== CHLRE_13g574900v5 (1,3-beta-glucan synthase), Chlamydomonas reinhardtii ==

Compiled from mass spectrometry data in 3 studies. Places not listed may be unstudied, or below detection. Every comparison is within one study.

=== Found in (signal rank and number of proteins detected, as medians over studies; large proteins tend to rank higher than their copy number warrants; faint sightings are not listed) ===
- cultured cells — #7500 of 11000 (1 study)

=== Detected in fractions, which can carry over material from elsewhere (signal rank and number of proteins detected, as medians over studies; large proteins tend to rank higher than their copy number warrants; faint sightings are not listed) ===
- cultured cells, extracellular vesicles — #14 of 1400 (1 study)
- cultured cells, cilia — #92 of 820 (1 study)